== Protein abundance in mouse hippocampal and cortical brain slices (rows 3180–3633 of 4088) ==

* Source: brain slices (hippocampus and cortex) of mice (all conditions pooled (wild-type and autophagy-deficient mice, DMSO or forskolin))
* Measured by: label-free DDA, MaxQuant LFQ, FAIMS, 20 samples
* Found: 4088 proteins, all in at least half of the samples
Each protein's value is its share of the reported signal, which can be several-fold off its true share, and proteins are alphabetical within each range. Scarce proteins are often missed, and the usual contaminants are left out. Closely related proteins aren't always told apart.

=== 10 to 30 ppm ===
ATP-binding cassette sub-family A member 7 (Abca7); ATP-binding cassette sub-family D member 2 (Abcd2); Tyrosine-protein kinase ABL2 (Abl2); Actin-binding LIM protein 3 (Ablim3); BRISC complex subunit Abraxas 2 (Abraxas2); Peroxisomal acyl-coenzyme A oxidase 3 (Acox3); Adhesion G protein-coupled receptor L2 (Adgrl2); Arf-GAP domain and FG repeat-containing protein 2 (Agfg2); 1-acyl-sn-glycerol-3-phosphate acyltransferase epsilon (Agpat5); Cytosolic carboxypeptidase 1 (Agtpbp1); RAC-beta serine/threonine-protein kinase (Akt2); Amphoterin-induced protein 1 (Amigo1).
Anaphase-promoting complex subunit 2 (Anapc2); Ankyrin repeat domain 50 (Ankrd50); Ankyrin repeat domain-containing protein 63 (Ankrd63); Anoctamin-8 (Ano8); Annexin A11 (Anxa11); Apoptosis inhibitor 5 (Api5); MICOS complex subunit Mic26 (Apoo); DCC-interacting protein 13-beta (Appl2); Arf-GAP with Rho-GAP domain, ANK repeat and PH domain-containing protein 2 (Arap2); Rho GTPase-activating protein 12 (Arhgap12); Rho GDP-dissociation inhibitor 2 (Arhgdib); Rho guanine nucleotide exchange factor 17 (Arhgef17).
E3 ubiquitin-protein ligase ARIH2 (Arih2); Protein ARK2N (Ark2n); Armadillo-like helical domain-containing protein 3 (Armh3); Adipocyte-related X-chromosome expressed sequence 2 (Arxes2/Arxes1); Autophagy-related protein 2 homolog A (Atg2a); Attractin (Atrn); Beta-2-microglobulin (B2m); Tyrosine-protein kinase BAZ1B (Baz1b); BSD domain-containing protein 1 (Bsdc1); Transcription factor BTF3 homolog 4 (Btf3l4); Voltage-dependent calcium channel gamma-2 subunit (Cacng2); F-actin-uncapping protein LRRC16A (Carmil1).
Coiled-coil domain-containing protein 22 (Ccdc22); Mitochondrial potassium channel (Ccdc51); Coiled-coil domain-containing protein 85A (Ccdc85a); Cerebral cavernous malformations protein 2 homolog (Ccm2); Charged multivesicular body protein 1a (Chmp1a); Muscarinic acetylcholine receptor M1 (Chrm1); Protein capicua homolog (Cic); Cold-inducible RNA-binding protein (Cirbp); Calmin (Clmn); Clustered mitochondria protein homolog (Cluh); Carboxymethylenebutenolidase homolog (Cmbl); C-Maf-inducing protein (Cmip).
Cap-specific mRNA (nucleoside-2'-O-)-methyltransferase 1 (Cmtr1); Metal transporter CNNM1 (Cnnm1); Copine-2 (Cpne2); Protein CUSTOS (Custos); Coxsackievirus and adenovirus receptor homolog (Cxadr); Cytohesin-3 (Cyth3); Death-associated protein kinase 1 (Dapk1); Death-associated protein kinase 3 (Dapk3); DDB1- and CUL4-associated factor 8 (Dcaf8); ATP-dependent RNA helicase DDX3Y (Ddx3y); Dystrophin (Dmd); DnaJ homolog subfamily B member 2 (Dnajb2).
DnaJ homolog subfamily B member 5 (Dnajb5); DnaJ homolog subfamily C member 7 (Dnajc7); Developmentally-regulated GTP-binding protein 1 (Drg1); Probable E3 ubiquitin-protein ligase DTX3 (Dtx3); tRNA-dihydrouridine(47) synthase [NAD(P)(+)]-like (Dus3l); Double zinc ribbon and ankyrin repeat-containing protein 1 (Dzank1); Eukaryotic translation initiation factor 1 (Eif1/Eif1b); Translation initiation factor eIF2B subunit gamma (Eif2b3); Protein phosphatase 1 regulatory subunit 29 (Elfn2); ER membrane protein complex subunit 2 (Emc2); ER membrane protein complex subunit 8 (Emc8); Ectonucleotide pyrophosphatase/phosphodiesterase family member 5 (Enpp5).
Protein 4.1 (Epb41); Endoplasmic reticulum metallopeptidase 1 (Ermp1); Protein FAM234B (Fam234b); Protein FAM98B (Fam98b); F-box/LRR-repeat protein 15 (Fbxl15); F-box only protein 6 (Fbxo6); NADPH:adrenodoxin oxidoreductase, mitochondrial (Fdxr); FGFR1 oncogene partner 2 homolog (Fgfr1op2); Protein flightless-1 homolog (Flii); Leucine-rich repeat transmembrane protein FLRT2 (Flrt2); FXYD domain-containing ion transport regulator 6 (Fxyd6); Gamma-aminobutyric acid receptor subunit alpha-3 (Gabra3).
Gamma-aminobutyric acid receptor subunit beta-1 (Gabrb1); Guanidinoacetate N-methyltransferase (Gamt); GTPase-activating Rap/Ran-GAP domain-like protein 3 (Garnl3); Glycine amidinotransferase, mitochondrial (Gatm); Glycolipid transfer protein (Gltp); Cytokine-like nuclear factor N-PAC (Glyr1); Protein GOLM2 (Golm2); Golgi-associated PDZ and coiled-coil motif-containing protein (Gopc); Alanine aminotransferase 2 (Gpt2); Glutamate receptor ionotropic, kainate 5 (Grik5); G-rich sequence factor 1 (Grsf1); Glutathione S-transferase Mu 7 (Gstm7/Gstm2).
General transcription factor 3C polypeptide 1 (Gtf3c1); HCLS1-associated protein X-1 (Hax1); Histone deacetylase 11 (Hdac11); E3 ubiquitin-protein ligase HERC2 (Herc2); Iron-sulfur cluster co-chaperone protein HscB (Hscb); Insulin-like growth factor 1 receptor (Igf1r); Protein Red (Ik); 2-hydroxyacyl-CoA lyase 2 (Ilvbl); Importin-4 (Ipo4); Iron-sulfur cluster assembly 2 homolog, mitochondrial (Isca2); Immunoglobulin superfamily containing leucine-rich repeat protein 2 (Islr2); IST1 homolog (Ist1).
T-cell immunomodulatory protein (Itfg1); Inter-alpha-trypsin inhibitor heavy chain H1 (Itih1); Janus kinase and microtubule-interacting protein 3 (Jakmip3); Junction-mediating and -regulatory protein (Jmy); Junctophilin-3 (Jph3); ATP-sensitive inward rectifier potassium channel 10 (Kcnj10); G protein-activated inward rectifier potassium channel 2 (Kcnj6); Potassium channel subfamily T member 1 (Kcnt1); Mast/stem cell growth factor receptor Kit (Kit); Importin subunit alpha-7 (Kpna6); Kinase suppressor of Ras 1 (Ksr1); Laminin subunit alpha-5 (Lama5).
Ragulator complex protein LAMTOR1 (Lamtor1); LIM domain-containing protein 2 (Limd2); Serine/threonine-protein kinase LMTK2 (Lmtk2); Leucine-rich repeat and fibronectin type-III domain-containing protein 2 (Lrfn2); Leucine-rich repeat-containing protein 4B (Lrrc4b); Leucine-rich repeat-containing protein 4C (Lrrc4c); U6 snRNA-associated Sm-like protein LSm7 (Lsm7); Putative RNA-binding protein Luc7-like 1 (Luc7l); Leucine zipper putative tumor suppressor 1 (Lzts1); Melanoma-associated antigen D1 (Maged1); Mesencephalic astrocyte-derived neurotrophic factor (Manf); Mitogen-activated protein kinase kinase kinase 10 (Map3k10).
Mitogen-activated protein kinase kinase kinase kinase 4 (Map4k4); Methionine--tRNA ligase, mitochondrial (Mars2); Cell surface glycoprotein MUC18 (Mcam); Guanine nucleotide exchange factor DBS (Mcf2l); MAM domain-containing glycosylphosphatidylinositol anchor protein 2 (Mdga2); E3 ubiquitin-protein ligase MIB2 (Mib2); Migration and invasion enhancer 1 (Mien1); GATOR2 complex protein MIOS (Mios); Membrane protein MLC1 (Mlc1); Muscular LMNA-interacting protein (Mlip); Methylmalonic aciduria type A homolog, mitochondrial (Mmaa); Multiple PDZ domain protein (Mpdz).
Large ribosomal subunit protein bL12m (Mrpl12); Large ribosomal subunit protein bL28m (Mrpl28); Large ribosomal subunit protein mL44 (Mrpl44); Translation initiation factor IF-2, mitochondrial (Mtif2); Phosphatidylinositol-3,5-bisphosphate 3-phosphatase MTMR3 (Mtmr3); Multivesicular body subunit 12B (Mvb12b); Mevalonate kinase (Mvk); N-alpha-acetyltransferase 25, NatB auxiliary subunit (Naa25); Asparaginyl-tRNA synthetase (Nars2); N-acetylaspartate synthetase (Nat8l); Ribosome quality control complex subunit NEMF (Nemf); Nestin (Nes).
Neuralized-like protein 4 (Neurl4); Omega-amidase NIT2 (Nit2); NLR family member X1 (Nlrx1); Carboxyl-terminal PDZ ligand of neuronal nitric oxide synthase protein (Nos1ap); Neuropilin-1 (Nrp1); Neuropilin-2 (Nrp2); RNA cytosine C(5)-methyltransferase NSUN2 (Nsun2); 5'-nucleotidase (Nt5e); Nuclear pore complex protein Nup88 (Nup88); Neurexophilin-1 (Nxph1/Nxph2); OCIA domain-containing protein 2 (Ociad2); Opioid growth factor receptor-like protein 1 (Ogfrl1).
Oxysterol-binding protein-related protein 3 (Osbpl3); Mitochondrial import inner membrane translocase subunit TIM16 (Pam16); Poly(rC)-binding protein 3 (Pcbp3); Purkinje cell protein 4-like protein 1 (Pcp4l1); Proenkephalin-A (Penk); Peroxisomal membrane protein PEX14 (Pex14); Prefoldin subunit 1 (Pfdn1); Phosphorylase b kinase regulatory subunit alpha, skeletal muscle isoform (Phka1); Phosphorylase b kinase gamma catalytic chain, skeletal muscle/heart isoform (Phkg1); Phosphatidylinositol 4-kinase type 2-alpha (Pi4k2a); GPI-anchor transamidase (Pigk); PIH1 domain-containing protein 1 (Pih1d1).
E3 ubiquitin-protein ligase Praja-2 (Pja2); Plasminogen (Plg); GDP-fucose protein O-fucosyltransferase 2 (Pofut2); Amidophosphoribosyltransferase (Ppat); Protein phosphatase 1 regulatory subunit 12C (Ppp1r12c); Protein phosphatase 1 regulatory subunit 1A (Ppp1r1a); Serine/threonine-protein phosphatase 4 regulatory subunit 4 (Ppp4r4); Prominin-1 (Prom1); Serine/threonine-protein kinase PRP4 homolog (Prp4k); Pre-mRNA-processing factor 6 (Prpf6); Proteasome subunit beta type-3 (Psmb3); Small ribosomal subunit protein mS39 (Ptcd3).
Phosphatidylinositol 3,4,5-trisphosphate 3-phosphatase and dual-specificity protein phosphatase PTEN (Pten); Tyrosine-protein phosphatase non-receptor type 2 (Ptpn2); Receptor-type tyrosine-protein phosphatase epsilon (Ptpre); Receptor-type tyrosine-protein phosphatase F (Ptprf); Receptor-type tyrosine-protein phosphatase gamma (Ptprg); Receptor-type tyrosine-protein phosphatase T (Ptprt); Pumilio homolog 1 (Pum1); Ras-related protein Rab-22A (Rab22a); Ras-related protein Rab-27B (Rab27b); Ras-related protein Rap-2c (Rap2c); RAS guanyl-releasing protein 2 (Rasgrp2); RB1-inducible coiled-coil protein 1 (Rb1cc1).
Retinol-binding protein 1 (Rbp1); Rabenosyn-5 (Rbsn); Regulator of chromosome condensation (Rcc1); Receptor expression-enhancing protein 1 (Reep1); Large ribosomal subunit protein eL18 (Rpl18); Small ribosomal subunit protein eS24 (Rps24); NAD(P)H oxidoreductase RTN4IP1, mitochondrial (Rtn4ip1); Protein S100-A10 (S100a10); Histone deacetylase complex subunit SAP18 (Sap18); Spliceosome associated factor 3, U4/U6 recycling protein (Sart3); Protein scribble homolog (Scrib); N-terminal kinase-like protein (Scyl1).
Epimerase family protein SDR39U1 (Sdr39u1); Selenide, water dikinase 1 (Sephs1); SEC14 domain and spectrin repeat-containing protein 1 (Sestd1); Actin-histidine N-methyltransferase (Setd3); SH2B adapter protein 1 (Sh2b1); Adapter Sh3bgrl (Sh3bgrl); SH3 domain-containing kinase-binding protein 1 (Sh3kbp1); Protein shisa-9 (Shisa9); Signal-induced proliferation-associated 1-like protein 3 (Sipa1l3); Superkiller complex protein 2 (Skic2); Monocarboxylate transporter 2 (Slc16a7); Solute carrier family 23 member 2 (Slc23a2).
Mitochondrial adenyl nucleotide antiporter SLC25A25 (Slc25a25); Zinc transporter ZIP6 (Slc39a6); Sodium- and chloride-dependent taurine transporter (Slc6a6); SWI/SNF-related matrix-associated actin-dependent regulator of chromatin subfamily E member 1 (Smarce1); Sorting nexin-32 (Snx32); Striated muscle-specific serine/threonine-protein kinase (Speg); Mitochondrial inner membrane m-AAA protease component paraplegin (Spg7); Sphingosine kinase 2 (Sphk2); Testican-2 (Spock2); SPRY domain-containing protein 7 (Spryd7); Calcium-responsive transactivator (Ss18l1); Serine/threonine-protein kinase 38-like (Stk38l).
Stomatin-like protein 2, mitochondrial (Stoml2); Spermatid perinuclear RNA-binding protein (Strbp); Syntaxin-18 (Stx18); Syntaxin-binding protein 3 (Stxbp3); ATP-dependent RNA helicase SUPV3L1, mitochondrial (Supv3l1); Synaptotagmin-5 (Syt5); Serine/threonine-protein kinase TAO3 (Taok3); TBC1 domain family member 17 (Tbc1d17); Tectonin beta-propeller repeat containing 2 (Tecpr2); Teneurin-3 (Tenm3); THO complex subunit 6 homolog (Thoc6); Tight junction protein 2 (Tjp2).
Transmembrane protein 245 (Tmem245); Torsin-1A-interacting protein 1 (Tor1aip1); Trafficking protein particle complex subunit 4 (Trappc4); Trafficking protein particle complex subunit 5 (Trappc5); Transformation/transcription domain-associated protein (Trrap); Tetraspanin-7 (Tspan7); Tau-tubulin kinase 1 (Ttbk1); Tetratricopeptide repeat protein 9A (Ttc9); Tetratricopeptide repeat protein 9B (Ttc9b); Protein tweety homolog 3 (Ttyh3); Tubulin alpha-3 chain (Tuba3a); UDP-N-acetylhexosamine pyrophosphorylase-like protein 1 (Uap1l1).
Ubiquitin-conjugating enzyme E2 K (Ube2k); Ubiquitin-protein ligase E3B (Ube3b); UBX domain-containing protein 2B (Ubxn2b); UBX domain-containing protein 7 (Ubxn7); Uridine-cytidine kinase-like 1 (Uckl1); 2-hydroxyacylsphingosine 1-beta-galactosyltransferase (Ugt8); Netrin receptor UNC5A (Unc5a); Ubiquitin carboxyl-terminal hydrolase 10 (Usp10); Vacuolar protein-sorting-associated protein 25 (Vps25); Vam6/Vps39-like protein (Vps39); Vesicle transport through interaction with t-SNAREs homolog 1B (Vti1b); Actin nucleation-promoting factor WASL (Wasl).
Serine/threonine-protein kinase WNK1 (Wnk1); WD repeat-containing protein WRAP73 (Wrap73); ATPase WRNIP1 (Wrnip1); 5'-3' exoribonuclease 2 (Xrn2); Y-box-binding protein 1 (Ybx1); Zinc finger RNA binding protein 2 (Zfr2); Zinc finger FYVE domain-containing protein (Zfyve9); Zinc finger MYM-type protein 3 (Zmym3); Centromere/kinetochore protein zw10 homolog (Zw10).

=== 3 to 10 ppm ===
RIKEN cDNA 5031439G07 gene (5031439G07Rik); Phospholipase ABHD3 (Abhd3); Activin receptor type-1B (Acvr1b); Axin interactor, dorsalization-associated protein (Aida); Apoptosis-inducing factor 3 (Aifm3); A-kinase anchor protein 9 (Akap9); Alkaline phosphatase, tissue-nonspecific isozyme (Alpl); APC membrane recruitment protein 2 (Amer2); Ankyrin repeat domain 29 (Ankrd29); Acylamino-acid-releasing enzyme (Apeh); ADP-ribosylation factor GTPase-activating protein 2 (Arfgap2); Rho GTPase-activating protein 25 (Arhgap25); Actin-related protein 2/3 complex subunit 1B (Arpc1b); Alpha-tubulin N-acetyltransferase 1 (Atat1); Calcium-transporting ATPase type 2C member 1 (Atp2c1); Pre-mRNA-splicing factor SPF27 (Bcas2); Bromodomain-containing protein 4 (Brd4); BMP/retinoic acid-inducible neural-specific protein 2 (Brinp2).
eIF5-mimic protein 2 (Bzw1); Complement C1q tumor necrosis factor-related protein 4 (C1qtnf4); Caveolae-associated protein 2 (Cavin2); Coiled-coil domain-containing protein 136 (Ccdc136); Coiled-coil domain-containing protein 6 (Ccdc6); Coiled-coil domain-containing protein 85C (Ccdc85c); Chromogranin-A (Chga); Cytosolic iron-sulfur assembly component 3 (Ciao3); CKLF-like MARVEL transmembrane domain-containing protein 4 (Cmtm4); Collagen alpha-1(IV) chain (Col4a1); COMM domain-containing protein 5 (Commd5); Coronin-7 (Coro7); Serine/threonine-protein phosphatase CPPED1 (Cpped1); Lambda-crystallin homolog (Cryl1); Quinone oxidoreductase-like protein 2 (Cryzl2); Cathepsin Z (Ctsz); Cytochrome b-245 chaperone 1 (Cybc1); Diacylglycerol kinase delta (Dgkd).
Delta and Notch-like epidermal growth factor-related receptor (Dner); Protein DOP1B (Dop1b); Nondiscriminating glutamyl-tRNA synthetase EARS2, mitochondrial (Ears2); Enhancer of mRNA-decapping protein 3 (Edc3); Embigin (Emb); Endonuclease G, mitochondrial (Endog); EGF domain-specific O-linked N-acetylglucosamine transferase (Eogt); Ermin (Ermn); Constitutive coactivator of peroxisome proliferator-activated receptor gamma (Fam120b); Protein FAM3C (Fam3c); F-box only protein 3 (Fbxo3); Acidic fibroblast growth factor intracellular-binding protein (Fibp); Formin-like protein 2 (Fmnl2); GDNF family receptor alpha-2 (Gfra2); G-protein-signaling modulator 1 (Gpsm1); Glutathione S-transferase theta-1 (Gstt1); High mobility group protein B2 (Hmgb2); Heat shock protein beta-1 (Hspb1).
Ig kappa chain V-II region 26-10 (Igkv1-110); Immunoglobulin superfamily member 3 (Igsf3); Phosphatidylinositide phosphatase SAC2 (Inpp5f); Inositol hexakisphosphate kinase 1 (Ip6k1); Isochorismatase domain-containing protein 2A (Isoc2a); Integrin alpha-6 (Itga6); Integrin alpha-M (Itgam); Integral membrane protein 2B (Itm2b); Inositol-tetrakisphosphate 1-kinase (Itpk1); E3 ubiquitin-protein ligase KCMF1 (Kcmf1); Potassium voltage-gated channel subfamily B member 2 (Kcnb2); Leucine-rich repeat-containing protein 75A (Lrrc75a); Leucine zipper putative tumor suppressor 3 (Lzts3); Macoilin (Maco1); Microtubule-associated protein 9 (Map9); Nucleotidyltransferase MB21D2 (Mb21d2); Germinal-center associated nuclear protein (Mcm3ap); Muskelin (Mkln1).
Large ribosomal subunit protein mL38 (Mrpl38); Large ribosomal subunit protein mL49 (Mrpl49); Small ribosomal subunit protein mS40 (Mrps18b); Small ribosomal subunit protein uS5m (Mrps5); Exosome RNA helicase MTR4 (Mtrex); N-alpha-acetyltransferase 50 (Naa50); Serine/threonine-protein kinase Nek9 (Nek9); NHL repeat-containing protein 2 (Nhlrc2); Netrin-G1 (Ntng1); NT-3 growth factor receptor (Ntrk3); NudC domain-containing protein 2 (Nudcd2); Nuclear pore complex protein Nup160 (Nup160); Nuclear pore membrane glycoprotein 210 (Nup210); Nucleoporin Nup37 (Nup37); Nuclear pore glycoprotein p62 (Nup62); Nuclear pore complex protein Nup93 (Nup93); High affinity cAMP-specific and IBMX-insensitive 3',5'-cyclic phosphodiesterase 8B (Pde8b); Sister chromatid cohesion protein PDS5 homolog A (Pds5a).
Phosphoglycerate mutase 2 (Pgam2); Phosphopentomutase (Pgm2); CDP-diacylglycerol--glycerol-3-phosphate 3-phosphatidyltransferase, mitochondrial (Pgs1); Phosphatase and actin regulator 3 (Phactr3); PHD finger protein 6 (Phf6); Perilipin-3 (Plin3); Phospholipid phosphatase-related protein type 3 (Plppr3); Protoporphyrinogen oxidase (Ppox); Protein phosphatase 1 regulatory subunit 3F (Ppp1r3f); Nuclear inhibitor of protein phosphatase 1 (Ppp1r8); Serine/threonine-protein phosphatase 4 catalytic subunit (Ppp4c); Proteasome inhibitor PI31 subunit (Psmf1); Prostaglandin F2 receptor negative regulator (Ptgfrn); Ras-related protein Rab-31 (Rab31); RNA-binding Raly-like protein (Ralyl); Ras GTPase-activating protein 1 (Rasa1); RasGEF domain family, member 1A (Rasgef1a); Splicing factor 45 (Rbm17).
Pre-mRNA-splicing factor RBM22 (Rbm22); Retinol dehydrogenase 13 (Rdh13); RELT-like protein 2 (Rell2); E3 ubiquitin-protein ligase RMND5A (Rmnd5a/Rmnd5b); RING finger protein 141 (Rnf141); RING finger protein 214 (Rnf214); Protein XRP2 (Rp2); Regulation of nuclear pre-mRNA domain-containing protein 2 (Rprd2); Ribosomal protein S6 kinase alpha-1 (Rps6ka1); Ribosomal protein S6 kinase alpha-2 (Rps6ka2); Ribosomal protein S6 kinase alpha-5 (Rps6ka5); Protein S100-A6 (S100a6); Sphingosine 1-phosphate receptor 1 (S1pr1); Selenoprotein W (Selenow); Alpha-1-antitrypsin 1-4 (Serpina1d); Leukocyte elastase inhibitor (Serpinb9); Serpin H1 (Serpinh1); SWI/SNF-related matrix-associated actin-dependent regulator of chromatin subfamily A member 2 (Smarca2).
SWI/SNF-related matrix-associated actin-dependent regulator of chromatin subfamily A member 5 (Smarca5); Sphingomyelin phosphodiesterase (Smpd1); Gamma-synuclein (Sncg); Sorting nexin-7 (Snx7); Son of sevenless homolog 1 (Sos1); Spastin (Spast); STAM-binding protein (Stambp); STE20-related kinase adapter protein alpha (Strada); Syntaxin-4 (Stx4); Synaptotagmin-11 (Syt11); Protein TANC1 (Tanc1); TBC1 domain family member 13 (Tbc1d13); Tubulin-specific chaperone C (Tbcc); Tubulin-specific chaperone D (Tbcd); Protein-glutamine gamma-glutamyltransferase 2 (Tgm2); TLE family member 5 (Tle5); Transmembrane and coiled-coil domains protein 2 (Tmcc2); Transmembrane protein 263 (Tmem263).
Transmembrane protein 33 (Tmem33); Tensin-1 (Tns1); Mitochondrial import receptor subunit TOM40 homolog (Tomm40); Trafficking protein particle complex subunit 13 (Trappc13); E3 ubiquitin-protein ligase TRIP12 (Trip12); Tetratricopeptide repeat protein 39B (Ttc39b); Ubiquitin domain-containing protein UBFD1 (Ubfd1); Ubiquitin recognition factor in ER-associated degradation protein 1 (Ufd1); Netrin receptor UNC5C (Unc5c); Ubiquitin carboxyl-terminal hydrolase 39 (Usp39); Vasodilator-stimulated phosphoprotein (Vasp); von Willebrand factor A domain-containing protein 1 (Vwa1); Tryptophan--tRNA ligase, mitochondrial (Wars2); WD repeat-containing protein 18 (Wdr18); GATOR2 complex protein WDR24 (Wdr24); WD repeat-containing protein 41 (Wdr41); WD repeat-containing protein 82 (Wdr82); Exportin-5 (Xpo5).
5'-3' exoribonuclease 1 (Xrn1); Tyrosine--tRNA ligase, mitochondrial (Yars2); Tyrosine-protein kinase Yes (Yes1); ATP-dependent zinc metalloprotease YME1L1 (Yme1l1); Zinc finger CCCH domain-containing protein 15 (Zc3h15); Zinc finger, MYND-type containing 8 (Zmynd8); Protein ZNRD2 (Znrd2).